## Mus musculus Actr8 Actin-related protein 8 [Q8R2S9]

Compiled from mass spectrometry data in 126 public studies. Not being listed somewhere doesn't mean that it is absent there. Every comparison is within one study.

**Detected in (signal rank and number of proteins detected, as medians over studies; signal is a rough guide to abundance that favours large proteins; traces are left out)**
• Hepa 1-6 cells: no. 1800 of 7800 (1 study)
• fetal liver HSPCs: no. 1300 of 3800 (1 study)
• NIH-3T3 cells: no. 1900 of 6200 (2 studies, 120 to 3600)
• B cells: no. 2200 of 6800 (2 studies, 1400 to 3000)
• N9 microglia: no. 2400 of 6300 (1 study)
• naive CD4+ T cells: no. 2100 of 4200 (2 studies, 1800 to 2400)
• MH22a cells: no. 2600 of 6300 (1 study)
• ML-1 cells: no. 2900 of 7100 (1 study)
• embryo head: no. 3000 of 7400 (1 study)
• NSC-34 cells: no. 3000 of 6300 (1 study)
• B16-F10 cells: no. 3200 of 7400 (1 study)
• round spermatids: no. 3200 of 7000 (1 study)
• lymph node T cells: no. 3300 of 7000 (1 study)
• spleen B cells: no. 3100 of 5900 (2 studies, 3000 to 3100)
• Th2 cells: no. 3400 of 7200 (2 studies, 3300 to 3500)
• pluripotent stem cells: no. 3500 of 7000 (1 study)
• embryonic stem cells: no. 3200 of 5700 (13 studies, middle half 2400 to 3300)
• neuroblastoma tumor: no. 3800 of 8200 (2 studies, 2700 to 4800)
• forebrain excitatory neurons: no. 2900 of 4700 (1 study)
• CD4+ T cells: no. 3500 of 7100 (5 studies, 1600 to 5400)
• blood progenitor cells: no. 3800 of 8300 (1 study)
• retinal progenitor cells: no. 3000 of 4700 (1 study)
• cortical astrocytes: no. 3500 of 6500 (1 study)
• mIMCD3 cells: no. 3200 of 5400 (1 study)
• colon epithelium (Mus musculus with Citrobacter rodentium): no. 3500 of 6300 (1 study)
• IMG microglial cells: no. 3900 of 7700 (2 studies, 3600 to 4200)
• activated CD4+ T cells: no. 3100 of 4800 (1 study)
• bone marrow-derived macrophages: no. 3600 of 6300 (3 studies, 3200 to 4000)
• AML cells: no. 3400 of 5600 (1 study)
• gastruloids: no. 3400 of 5500 (1 study)
• primary neurons: no. 4400 of 9200 (1 study)
• marginal zone B cells: no. 3200 of 4900 (1 study)
• MutuDC cells: no. 3700 of 6400 (1 study)
• splenic marginal zone B cells: no. 3300 of 4900 (1 study)
• BV-2 cells: no. 3900 of 7100 (2 studies, 2300 to 5600)
• activated B cells: no. 4100 of 7800 (2 studies, 3800 to 4400)
• colon: no. 4400 of 8700 (2 studies, 2200 to 6500)
• posterior presomitic mesoderm: no. 4000 of 7400 (1 study)
• Th17 cells: no. 3700 of 6000 (1 study)
• spermatocytes: no. 4000 of 7000 (1 study)
• retina: no. 4000 of 6700 (2 studies, 3800 to 4200)
• colon epithelial cells: no. 4300 of 7300 (2 studies, 4200 to 4400)
• RAW264.7 cells: no. 4000 of 6200 (1 study)
• spermatogonia: no. 4300 of 7300 (1 study)
• E0771 cells: no. 3900 of 6000 (1 study)
• CD8+ T cells: no. 4200 of 6800 (9 studies, middle half 3900 to 4500)
• cytotoxic T cells: no. 4200 of 6700 (2 studies, 3600 to 4700)
• microglia: no. 4200 of 6600 (4 studies, 3000 to 4400)
• Neuro-2a cells: no. 4400 of 7200 (2 studies, 4300 to 4400)
• anterior presomitic mesoderm: no. 4500 of 7500 (1 study)
• splenic red pulp macrophages: no. 4200 of 6400 (1 study)
• immortalized bone marrow-derived macrophages: no. 4100 of 6300 (1 study)
• glomeruli: no. 5200 of 9700 (1 study)
• hepatoma cells: no. 4900 of 8600 (1 study)
• somites: no. 4500 of 7500 (1 study)
• cortical neurons: no. 4600 of 7700 (2 studies)
• hepatocytes: no. 4700 of 7700 (2 studies, 4400 to 5000)
• T cells: no. 4600 of 7400 (1 study)
• thymus: no. 4800 of 7900 (2 studies, 4700 to 4900)
• embryonic fibroblasts: no. 4700 of 7700 (5 studies, 4000 to 6200)
• kidney: no. 4800 of 7900 (3 studies, 4500 to 5400)
• liver: no. 5100 of 8600 (3 studies, 4300 to 5900)
• striatum: no. 5200 of 8800 (1 study)
• spleen: no. 5300 of 8600 (3 studies, 3100 to 5400)
• peritoneal macrophages: no. 4800 of 6800 (1 study)
• brain endothelial cells: no. 4900 of 7200 (1 study)
• podocytes: no. 5000 of 7400 (1 study)
• spinal cord macrophages: no. 5400 of 8400 (1 study)
• hippocampus: no. 5400 of 8400 (1 study)
• brain: no. 6000 of 10000 (2 studies)
• MIN6 cells: no. 5500 of 8300 (1 study)
• testis: no. 6000 of 8900 (2 studies, 5000 to 7000)
• kidney glomerulus: no. 6100 of 8800 (1 study)
• lung: no. 6500 of 9700 (1 study)

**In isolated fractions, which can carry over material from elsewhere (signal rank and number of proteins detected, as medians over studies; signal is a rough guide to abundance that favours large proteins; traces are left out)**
• embryonic stem cells, mitotic chromosomes: no. 850 of 3100 (1 study)
• embryonic stem cells, chromatin: no. 1200 of 6100 (2 studies, 650 to 1800)
• pluripotent stem cells, chromatin: no. 1500 of 5600 (1 study)
• embryonic stem cells, nucleus: no. 1800 of 6700 (1 study)

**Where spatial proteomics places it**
• nuclear chromatin: E14TG2a cells
• chromatin: E14TG2a cells

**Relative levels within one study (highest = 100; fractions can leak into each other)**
• microglia 100, BV-2 cells 18, cultured microglia 14

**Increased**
• Beng50 vs untreated, wild-type cells, in cultured mouse cells with wild-type ZNG1: 3.3× (n=4)
• ZNG1 mutant vs wild type, both with Beng50, in cultured mouse cells with mutant ZNG1 vs cultured mouse cells with wild-type ZNG1: 2.2× (n=4)
• LPS (24 h) vs untreated, in immortalized mouse macrophages (wild type): 4.6× (n=3)
• osmotic stress (sucrose 450 mosm/L, 24 h) vs control medium, both Bpgm knockdown, in mouse embryonic fibroblast (MEF) cells: 1.7× (n=5)

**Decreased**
• LPS and IL-4 (24 h) vs naive, in CD19+ B cells sorted from lymph nodes of adult C57BL/6 mice: 3.4× (n=3)
• Ant2 knockout vs wild type, in CD8 T cells from spleen of mice: quantified only in Wild type (n=5)
• 6-AN/Cys@ZIF-8 (24 h) vs untreated, in mouse Hepa1-6 hepatoma cells: 1.6× (n=4)
• Pam3CSK4 (100 ng/mL, 6 h) vs untreated, in immortalized bone-marrow-derived macrophages from mice: 2.4× (n=3)
• 4 weeks vs 1 week of age, in kidney of C57BL/6J mice: 1.9× (n=10)
• Pkp2 conditional knockout vs control, in right ventricle of mice: 1.3× (n=5)

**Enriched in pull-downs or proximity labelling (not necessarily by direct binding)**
• C15-TurboID proximity labeling vs 802-TurboID control, in streptavidin pull-downs from mouse cells expressing ectromelia virus C15 protein constructs: 2.1× (n=5)
• anti-PER2 immunoprecipitation vs IgG control, wild-type extract, in immunoprecipitates from liver nuclear extracts of mice: 5.6× (n=2)
• anti-PER2 immunoprecipitation from wild-type vs Per1/2 knockout extract, in immunoprecipitates from liver nuclear extracts of mice: 3.5× (n=2)

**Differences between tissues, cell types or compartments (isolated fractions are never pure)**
• liver vs brain, in Mus musculus: 1.4× higher (n=2)
• nucleus vs whole cell input, in mouse neural stem cells: 1.7× higher (n=4)

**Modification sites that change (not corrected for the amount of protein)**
• S412 phosphorylation (UID9322): 0.1 Gy X-rays vs unirradiated, 0.5 h after irradiation, in mouse IB10 embryonic stem cells: 1.7× lower (n=6)